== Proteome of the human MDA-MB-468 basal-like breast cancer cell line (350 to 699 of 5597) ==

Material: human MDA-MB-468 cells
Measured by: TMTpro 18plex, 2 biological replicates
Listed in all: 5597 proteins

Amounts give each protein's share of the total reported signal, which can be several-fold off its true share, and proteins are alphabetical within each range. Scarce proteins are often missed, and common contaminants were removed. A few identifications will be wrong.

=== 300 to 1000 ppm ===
ABCD3
ABCF1
ACAT2
ACO1
ACO2
ACOX1
ACSL3
ADAR
ADK
ADSS2
AFDN
AHCTF1
AHCY
AHSA1
AIMP1
ALDH7A1
ALDH9A1
ANKFY1
ANKHD1
ANLN
AP1G1
AP2M1
AP3D1
APEH
AQR
ARFGEF3
ARHGDIB
ASNS
ASS1
ATL3
ATP13A1
ATP2A2
BAG6
BAIAP2
BAZ1B
BCAP31
CAB39
CAPN2
CAPNS1
CAPRIN1
CAPZA1
CASK
CCAR1
CD2AP
CDC42
CEBPZ
CHD4
CIP2A
CKAP4
CLUH
CNN3
COMT
COPG2
CORO1B
CORO1C
CPT1A
CRABP2
CRYZ
CS
CTNNB1
CTNND1
CTPS1
CTSD
CUL3
DCTN1
DCTN2
DDX17
DDX18
DDX23
DDX27
DDX41
DDX5
DDX6
DHX30
DNAJB1
DNAJC13
DNM1L
DPP3
DRG1
DSTN
DYNC1LI1
ECHS1
EDC4
EEA1
EIF2A
EIF2S1
EIF2S2
EIF3CL
EIF3D
EIF3E
EIF3I
EIF4A3
EMC1
EPHX1
ESYT1
ESYT2
ETFB
FAF1
FAM50A
FAM83H
FARSB
FDFT1
FEN1
FLII
FRYL
FUBP1
GCLC
GEMIN4
GEMIN5
GFPT1
GNL1
GNL2
GNL3
GOLGA3
GOT2
GPD2
GSN
GSPT1
GSTK1
GSTP1
GTF3C1
HADHB
HERC4
HK1
HK2
HMGB3
HMGCS1
HNRNPA2B1
HNRNPA3
HNRNPDL
HNRNPF
HNRNPL
HNRNPR
HNRNPUL1
HP1BP3
HSD17B10
HSPB1
HTT
IARS1
IDH2
IGF2R
INF2
INTS1
IPO4
IPO9
IQGAP3
ITPA
ITPR3
KDM2A
KHSRP
KIF4A
KIF5B
KYAT3
LARP1
LARS1
LGALS3
LONP1
LRRC59
LTA4H
MARS1
MCM6
MCM7
MDH1
ME1
MMUT
MSH2
MTHFD1L
MTREX
MVP
MYO1D
NAA15
NAMPT
NAPA
NAPG
NARS1
NASP
NAT10
NCAPG
NDUFS1
NOMO2
NOP2
NOP56
NSF
NSUN2
NUP133
NUP155
NUP160
NUP93
NUP98
OAT
OGDH
OGT
OPA1
OTUB1
OXCT1
PA2G4
PABPC1
PAICS
PARK7
PBRM1
PC
PCBP1
PCBP2
PDHA1
PDIA6
PGAM1
PGRMC1
PICALM
PIK3R4
PLAA
PNPT1
POLD1
POLR2B
PPAN
PPID
PPP2R1A
PPP6R3
PPT1
PRDX2
PRDX3
PRKAR1A
PRKCSH
PRMT1
PRPF6
PRRC2C
PSAT1
PSMA1
PSMA6
PSMC3
PSMD12
PSMD13
PSMD3
PSMD4
PSME1
PTBP1
PTPA
PUF60
PYGB
RAB3GAP2
RAN
RANBP1
RBM12
RBM25
RBM28
RBMX
RECQL
RIF1
RNH1
RNPEP
RPL10
RPL12
RPL13
RPL24
RPL38
RPL8
RPL9
RPLP1
RPLP2
RPS10
RPS11
RPS15A
RPS19
RPS23
RPS25
RRM1
RRM2
RRP1B
RSL1D1
RTCB
RUVBL1
RUVBL2
S100A11
SACM1L
SAE1
SAMM50
SCFD1
SEC16A
SEC24C
SEC31A
SEPTIN2
SERBP1
SERPINB1
SERPINH1
SF3A1
SFN
SFPQ
SHMT2
SKIC3
SLC3A2
SLC44A2
SLTM
SMARCA5
SQOR
SRP54
SRPRB
SRRM2
SRRT
SRSF1
SSB
SSRP1
STAT3
STMN1
STRAP
STRBP
STT3A
SUMF2
SUPT5H
SYNCRIP
TBCD
THOC2
TJP2
TNPO1
TOMM70
TOP1
TP53
TPT1
TPX2
TRAP1
TRIP11
TRMT10C
TUBA1C
TUBA4A
TXLNA
TXNDC5
U2AF2
U2SURP
UBA6
UBE2O
UBR5
UGGT1
UNC45A
USO1
USP7
UTP14A
UTP20
UTRN
VAPA
VDAC2
VDAC3
VPS13C
WDR36
WDR75
XPOT
YTHDC2
YWHAE
YWHAQ
ZC3H11A
ZC3H15
ZFR
ZNF638